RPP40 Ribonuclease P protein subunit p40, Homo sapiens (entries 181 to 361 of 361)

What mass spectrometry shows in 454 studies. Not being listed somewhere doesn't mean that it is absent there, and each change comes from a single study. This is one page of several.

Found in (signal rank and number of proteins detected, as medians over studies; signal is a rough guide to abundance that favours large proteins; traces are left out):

- SKM-1 cells — #3600 of 6000 (1 study)
- A375R cells — #3500 of 5600 (1 study)
- Mono-Mac-6 cells — #3600 of 6000 (1 study)
- granulosa cells — #3200 of 4600 (1 study)
- lentoid bodies — #4400 of 8700 (1 study)
- SH-SY5Y cells — #4100 of 7500 (7 studies, 2900 to 5000)
- A549 cells (Homo sapiens with Influenza A virus) — #4300 of 8600 (3 studies, 2700 to 4600)
- Ramos cells — #3800 of 6600 (3 studies, 2200 to 3800)
- lung adenocarcinoma cells — #4000 of 7100 (2 studies, 3200 to 4700)
- H441 cells — #4100 of 7600 (1 study)
- lung endothelial cells — #4300 of 8500 (1 study)
- cardiac endothelial cells — #4300 of 8400 (1 study)
- THP-1 macrophages — #4000 of 7100 (1 study)
- Ewing sarcoma xenograft tumors (Homo sapiens with Mus musculus) — #3500 of 5600 (1 study)
- BT-474 cells — #4200 of 8000 (2 studies, 3800 to 4700)
- SIG-M5 cells — #3600 of 5800 (1 study)
- HEK293 Flp-In cells — #4400 of 8400 (1 study)
- PL-21 cells — #3600 of 5700 (1 study)
- liver endothelial cells — #4400 of 8400 (1 study)
- HPAF-II cells — #3400 of 4900 (1 study)
- PLB-985 cells — #3700 of 5900 (1 study)
- HL-60 cells — #3500 of 5400 (3 studies, 2500 to 3600)
- SK-N-BE(2) cells — #3700 of 6000 (1 study)
- 2-cell embryo — #3800 of 6100 (1 study)
- bone marrow mesenchymal stem cells — #4100 of 7100 (1 study)
- SK-MEL-28 cells — #5000 of 11000 (1 study)
- EA.hy926 cells — #4300 of 7900 (2 studies, 4000 to 4600)
- PEO1 cells — #3800 of 6300 (1 study)
- A375 cells — #3800 of 6200 (7 studies, 3000 to 4700)
- HUVEC — #4200 of 7500 (4 studies, 2100 to 5000)
- TIG-3 cells — #4000 of 6700 (1 study)
- Hep3B2.1-7 cells — #3900 of 6600 (1 study)
- HFFF-TERT fibroblasts (Homo sapiens with human cytomegalovirus) — #3700 of 5800 (1 study)
- choroid plexus organoids — #3900 of 6300 (1 study)
- mesenchymal stem cells — #4200 of 7500 (1 study)
- memory T cells — #3700 of 5500 (1 study)
- 22Rv1 cells — #3800 of 6000 (4 studies, 3400 to 4500)
- naive T cells — #3600 of 5400 (1 study)
- SaOS-2 cells — #4100 of 7000 (1 study)
- CD34+ hematopoietic stem/progenitor cells — #4100 of 7000 (1 study)
- NCI-H1568 cells — #4200 of 7200 (1 study)
- enteroids — #3900 of 6300 (1 study)
- TEX cells — #4100 of 6800 (1 study)
- pericytes — #4000 of 6500 (1 study)
- MCF10A cells — #4300 of 7400 (3 studies, 4100 to 4800)
- colorectal tumor — #5000 of 10000 (1 study)
- endothelial colony forming cells — #4600 of 8300 (1 study)
- cervical squamous cell carcinoma cells — #4000 of 6300 (1 study)
- HaCaT cells (Homo sapiens with Human alphaherpesvirus 1) — #3800 of 5800 (1 study)
- pancreatic cancer cells — #4200 of 7000 (2 studies)
- HMy2.C1R cells — #4400 of 7700 (1 study)
- TT cells — #4600 of 8100 (1 study)
- blood outgrowth endothelial cells — #4600 of 8300 (1 study)
- fibroblasts (Homo sapiens with Human betaherpesvirus 5) — #4200 of 6900 (1 study)
- Ewing sarcoma cells — #4300 of 7300 (1 study)
- LS174T cells — #3900 of 6000 (1 study)
- Calu-3 cells (Homo sapiens with Severe acute respiratory syndrome coronavirus 2) — #4400 of 7400 (4 studies, 2700 to 5100)
- VCaP cells — #4000 of 6300 (2 studies, 3600 to 4400)
- peripheral blood AML blasts — #3800 of 5500 (1 study)
- intestinal organoid monolayers (Homo sapiens with microbial community) — #4100 of 6300 (1 study)
- OCI-AML3 cells — #4000 of 6000 (1 study)
- renal proximal tubular epithelial cells — #4100 of 6400 (1 study)
- D283 Med cells — #5000 of 9600 (1 study)
- N/TERT-1 keratinocytes — #4300 of 6900 (1 study)
- SNU-C5 cells (Homo sapiens with Escherichia coli) — #4900 of 9100 (1 study)
- osteoblasts — #4400 of 7100 (1 study)
- testis — #3900 of 5700 (1 study)
- A549-ACE2 cells (Homo sapiens with Severe acute respiratory syndrome-related coronavirus) — #3900 of 5700 (1 study)
- A549-ACE2 cells — #3900 of 5700 (3 studies, 3100 to 4200)
- DKFZ-BT40 cells — #3900 of 5600 (1 study)
- HFFF2 cells (Homo sapiens with Human betaherpesvirus 5) — #4300 of 6800 (1 study)
- BT-549 cells — #4500 of 7500 (1 study)
- A549-ACE2 cells (Homo sapiens with Severe acute respiratory syndrome coronavirus 2) — #4000 of 5700 (3 studies, 3000 to 4200)
- pericytes (Homo sapiens with Human immunodeficiency virus 1 with Severe acute respiratory syndrome coronavirus 2) — #4200 of 6500 (1 study)
- HAP1 cells — #4500 of 7200 (5 studies, 4100 to 4900)
- SNU-C5 cells — #4700 of 8000 (1 study)
- placenta barrier model — #4500 of 7000 (1 study)
- urothelial cells (Homo sapiens with BK polyomavirus) — #4600 of 7500 (1 study)
- iPSC-derived cardiomyocytes — #4900 of 8600 (2 studies, 3700 to 6100)
- HT-29 cells — #5100 of 9100 (3 studies, 4000 to 6300)
- cerebral organoids — #4400 of 6600 (2 studies, 3600 to 5100)
- SET-2 cells — #4100 of 5900 (1 study)
- BT-20 cells — #4900 of 8100 (1 study)
- urothelial cells — #4700 of 7500 (1 study)
- pericytes (Homo sapiens with Severe acute respiratory syndrome coronavirus 2) — #4400 of 6500 (1 study)
- WM239A cells — #4600 of 7100 (1 study)
- GSC456 glioblastoma stem cells — #4600 of 7000 (1 study)
- liver sinusoidal endothelial cells — #4500 of 6800 (1 study)
- hepatic stellate cells — #4400 of 6400 (1 study)
- retinal pigment epithelium — #4600 of 7100 (1 study)
- K029A cells — #4500 of 6600 (1 study)
- prostate cancer cells — #5100 of 8400 (2 studies, 4300 to 5900)
- SEM cells — #5000 of 8100 (1 study)
- skin organoid epidermis — #4700 of 7100 (1 study)
- iPSC-derived cardiac cells — #4600 of 6800 (1 study)
- A-498 cells — #4800 of 7400 (1 study)
- Calu-3 cells — #4800 of 7400 (2 studies, 4700 to 5000)
- medulloblastoma — #4800 of 7200 (1 study)
- Caco-2 cells (Homo sapiens with Severe acute respiratory syndrome coronavirus 2) — #4900 of 7400 (1 study)
- renal proximal tubular epithelial cells (Homo sapiens with BK polyomavirus) — #4900 of 7500 (1 study)
- induced neurons — #5000 of 7600 (3 studies, 4200 to 6400)
- embryoid bodies — #5600 of 9500 (1 study)
- CD4+ T cells — #5100 of 7700 (2 studies, 4800 to 5400)
- T-REx-293 cells — #5500 of 8900 (1 study)
- MEL202 R625G-DEG cells — #5100 of 7900 (1 study)
- KBM-7 cells — #5000 of 7500 (1 study)
- lung — #5700 of 9800 (2 studies, 5100 to 6400)
- ARPE-19 cells — #5400 of 8300 (1 study)
- BE(2)-C cells — #5100 of 7400 (1 study)
- valve interstitial cells — #5200 of 7600 (1 study)
- Flp-In T-REx 293 cells — #5500 of 8300 (1 study)
- kidney tubular epithelial cells — #5900 of 9200 (1 study)

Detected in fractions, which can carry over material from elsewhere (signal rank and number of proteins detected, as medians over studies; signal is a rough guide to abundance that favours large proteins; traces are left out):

- naive pluripotent stem cells, chromatin — #1400 of 5600 (1 study)

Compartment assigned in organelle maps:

- nucleus — U2OS cells, NCI-H1568 cells, NCI-H1975 cells, NCI-H2009 cells, SGBS preadipocytes, CFBE41o- cells
- high-density nucleosol, including ribosome — HCC827 cells, MCF7 cells, NCI-H322 cells, U251 cells

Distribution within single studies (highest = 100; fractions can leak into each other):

- MDA-MB-468 cells 100, BT-549 cells 81, MDA-MB-453 cells 73, MDA-MB-231 cells 62, down to SUM185PE cells 41
- UT-7 cells 100, KG-1 cells 73, U-937 cells 64, EOL-1 cells 62, down to OCI-AML2 cells 25
- HuH-1 cells 100, HLE cells 82, HLF cells 76, HepG2 cells 70, down to SNU-387 cells 22
- NCI-H1975 cells 100, MCF7 cells 78, BLM cells 76, NCI-H2030 cells 74, down to LPS141 cells 41
- AsPC-1 cells 100, PANC-1 cells 74, SW1990 cells 44, MIA PaCa-2 cells 39, down to HPAC cells 12
- HuH-1 cells 100, HLE cells 81, HLF cells 75, HepG2 cells 70, down to SNU-387 cells 22

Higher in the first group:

- primary B cells isolated from human peripheral blood and cultured | EBV infection (2 days) vs uninfected | 1.3× (n=3)
- primary B cells isolated from human peripheral blood and cultured | EBV infection (4 days) vs uninfected | 1.4× (n=3)
- primary B cells isolated from human peripheral blood and cultured | EBV infection (7 days) vs uninfected | 1.4× (n=3)
- crude chromatin fraction of human HEK293 cells | heat shock vs control | 2.2× (n=3)
- crude chromatin fraction of human HEK293 cells | heat shock followed by recovery vs control | 2.4× (n=3)
- hepatic progenitor cells (day 9 of differentiation) derived from human embryonic stem cells | HNF4A SUMO consensus motif mutant (K365R, D367A) vs wild type, at day 9 | quantified only in Day 9 SUMO mutant (n=4)
- human HL-60 acute myeloid leukemia cells | venetoclax-azacitidine resistant subline vs parental | 1.6× (n=4)
- human induced pluripotent stem cells 201B7 vs human dermal fibroblasts HDF1388 in culture | iPSC 201B7 vs parental dermal fibroblasts | 1.6× (n=3)
- iPSC-derived neurons expressing FUS-eGFP | 10 nM obatoclax (24 h) vs DMSO, in P525L mutant FUS-eGFP neurons | 2.2×
- immortalized human KM155C25 skeletal muscle satellite cells | differentiation day 1 (24 h) vs proliferating myoblasts (day -1) | 1.3× (n=3)
- immortalized human KM155C25 skeletal muscle satellite cells | differentiation day 3 (72 h) vs proliferating myoblasts (day -1) | 1.6× (n=3)
- immortalized human KM155C25 skeletal muscle satellite cells | differentiation day 4 (96 h) vs proliferating myoblasts (day -1) | 1.6× (n=3)
- liver tissue from patients with hepatocellular carcinoma | hepatocellular carcinoma tumor vs adjacent non-tumor tissue | 2.4× (n=124)
- human LNCaP prostate cancer cells grown as 3D organoids in matrix | apalutamide-resistant vs parental | quantified only in Apalutamide-resistant 3D (n=4)
- human SH-SY5Y neuroblastoma cells | retinoic acid (7 days) vs vehicle | quantified only in RA 7 d (n=3)
- human SKOV3-IP1 ovarian cancer cells | 500 nM decitabine vs untreated | 1.7× (n=3)

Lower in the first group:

- surgically resected breast tissue from patients with triple-negative breast cancer | triple-negative breast tumor vs matched adjacent non-tumor tissue | 5.7× (n=9)
- 10-week cortical organoids differentiated from human induced pluripotent stem cells vs human induced pluripotent stem cells (UCLiOO017-A-1 line) | cortical organoids (IDMA medium) vs undifferentiated iPSCs | 2.7× (n=3)
- 10-week cortical organoids differentiated from human induced pluripotent stem cells vs human induced pluripotent stem cells (UCLiOO017-A-1 line) | cortical organoids (BrainPhys medium) vs undifferentiated iPSCs | 2.3× (n=3)
- human gingival fibroblasts cultured in vitro | HSV-1 infection 48 h vs 0 h | 3× (n=3)
- human gingival fibroblasts cultured in vitro | HSV-1 infection 72 h vs 0 h | 1.7× (n=3)
- CD34-positive hematopoietic stem cells from mobilized peripheral blood of healthy donors, expanded in vitro | 14 days on 2D polystyrene vs day 0 | 1.7× (n=4)
- human HepG2 cells | simvastatin (25 µM, 48 h) vs vehicle control | quantified only in control (n=3, technical repeats)
- human HMC3 microglial cells | Torin2 (24 h) vs DMSO | 1.6× (n=3)
- human imBMEP-A immortalized bone marrow erythroid progenitor cells | day 7 vs day 0 of differentiation | 2.2× (n=8)
- induced hepatocytes differentiated from human iPSCs in culture vs human induced pluripotent stem cells | induced hepatocytes vs iPSCs, both control | 2.4× (n=5)
- H9 human embryonic stem cells differentiating into induced neurons by NGN2 induction | day 1 vs day 0 of neuronal differentiation | 1.4× (n=2)
- H9 human embryonic stem cells differentiating into induced neurons by NGN2 induction | day 2 vs day 0 of neuronal differentiation | 1.4× (n=2)
- human iPSC-derived cells carrying doxycycline-inducible NGN2, cultured feeder-free | day 14 of neuronal induction vs undifferentiated iPSCs | 1.7× (n=3)
- human iPSC-derived endothelial cells vs human induced pluripotent stem cells | iPSC-derived endothelial cells (day 21) vs undifferentiated iPSCs | 2.2× (n=3)
- human induced pluripotent stem cells differentiated into keratinocytes in culture | day 17 of differentiation vs day 0 | 1.8× (n=5)
- human KOLF2.1J iPSCs differentiated into neurons in culture | day 10 of neuronal differentiation vs undifferentiated iPSCs | 1.6× (n=5)
- human KOLF2.1J iPSCs differentiated into neurons in culture | day 14 of neuronal differentiation vs undifferentiated iPSCs | 1.8× (n=5)
- human KOLF2.1J iPSCs differentiated into neurons in culture | day 21 of neuronal differentiation vs undifferentiated iPSCs | 1.9× (n=5)
- human KOLF2.1J iPSCs differentiated into neurons in culture | day 28 of neuronal differentiation vs undifferentiated iPSCs | 2.4× (n=5)
- human Ff-I01 iPSCs differentiated into hepatocyte-like cells in 2D culture | day 21 of differentiation vs day 0 iPSCs | 1.5× (n=3)
- human LUHMES cells differentiated towards neurons in culture | day 15 of differentiation vs day 0, wild type | 3.2× (n=3)
- human MDA-MB-231 breast cancer cells | PLXNB2 siRNA knockdown vs control siRNA, both as clusters | 1.5× (n=3)
- human MDA-MB-231 breast cancer cells | palbociclib (7 days) vs DMSO, in serum-containing medium | 1.4× (n=2)
- human MKL-1 Merkel cell carcinoma cells | TA shRNA knockdown vs wild type (10 days) | 1.8× (n=3)
- human ReNcell neural stem cells differentiated into neurons | day 8 vs day 0 of neuronal induction, 2D culture | 1.8× (n=2)
- human ReNcell neural stem cells differentiated into neurons | day 18 vs day 0 of neuronal induction, 2D culture | 1.7× (n=2)
- human ReNcell neural stem cells differentiated into neurons | day 3 vs day 0 of neuronal induction, 3D culture | 1.6× (n=2)
- human ReNcell neural stem cells differentiated into neurons | day 8 vs day 0 of neuronal induction, 3D culture | 1.7× (n=2)
- human ReNcell neural stem cells differentiated into neurons | day 18 vs day 0 of neuronal induction, 3D culture | 2× (n=2)
- human SH-SY5Y neuroblastoma cells | differentiated vs undifferentiated, wild type | 4× (n=3)
- human SH-SY5Y neuroblastoma cells | retinoic acid in 3% FBS for 6 days vs undifferentiated | 1.8× (n=3)

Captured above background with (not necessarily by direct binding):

- anti-p62 immunoprecipitates from human A549 cells vs IgG control immunoprecipitates from human A549 cells | p62 pull-down vs IgG control, untreated cells | 5× (n=4)
- anti-IGF2BP3 or control IgG immunoprecipitates from human HCT116 cells | anti-IGF2BP3 pull-down vs control IgG, tunicamycin | quantified only in IGF2BP3 tunicamycin (n=3)
- anti-GFP pull-downs from human HEK293 cells expressing ZCCHC4-GFP vs anti-GFP pull-downs from human HEK293 cells expressing GFP | ZCCHC4-GFP pull-down vs GFP alone | quantified only in ZCCHC4-GFP (n=6)
- pull-downs with recombinant AMP-Rlig1 from lysates of human HEK293 Rlig1-knockout cells vs pull-downs with beads alone from lysates of human HEK293 Rlig1-knockout cells | AMP-Rlig1 pull-down vs bead control, menadione-treated cells | 3.8× (n=3)
- Strep-Tactin pull-downs from human HEK293T cell lysate | H1.2 pull-down vs empty beads | 270× (n=3)
- Strep-tag pull-downs from human HEK293T cell lysate with recombinant H1.2 bait vs Strep-tag pull-downs from human HEK293T cell lysate with no bait protein | H1.2 pull-down vs beads only | quantified only in H1.2 wild-type (n=3)
- anti-FLAG pull-downs from human HEK293T cells transfected with N-terminal Strep-Flag-tagged constructs | CEP70 CC1-2 fragment pull-down vs RAF1 control pull-down | quantified only in CEP70 CC1-2 (n=6)

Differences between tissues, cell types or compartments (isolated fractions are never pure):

- Homo sapiens CD4+ T cells | nucleus vs cytosol, resting cells | 1.9× higher (n=3)
- Homo sapiens foreskin fibroblasts | nuclear vs cytoplasmic fraction, mock-infected | 7.9× higher (n=3)
- Homo sapiens HEK293F cells | nuclear fraction vs cytoplasmic fraction | 2.6× higher (n=4)
- Homo sapiens | HepG2 cells vs PH5CH hepatocytes | 1.6× higher (n=3)
- Homo sapiens | HLE cells vs PH5CH hepatocytes | 1.9× higher (n=3)

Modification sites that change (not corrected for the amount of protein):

- K19 acetylation (O75818): human HAP1 cells | HDAC3 knockout with catalytically inactive HDAC3 vs wild type | 1.4× higher (n=3)